# 5567118 – DUF1907 domain-containing protein in Aedes aegypti [A0A1S4G452]

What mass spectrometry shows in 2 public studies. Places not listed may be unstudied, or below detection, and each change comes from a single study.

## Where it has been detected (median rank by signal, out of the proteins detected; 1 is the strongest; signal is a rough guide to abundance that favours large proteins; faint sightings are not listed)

Aag-2 cells (Aedes aegypti with Chikungunya virus)  #690 of 1300 (1 study)
Aag-2 cells  #750 of 1400 (1 study)
testis (Aedes aegypti with Wolbachia pipientis)  #970 of 2400 (1 study)

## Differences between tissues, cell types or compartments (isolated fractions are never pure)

Aedes aegypti | early embryo vs testis | quantified only in testis (n=3)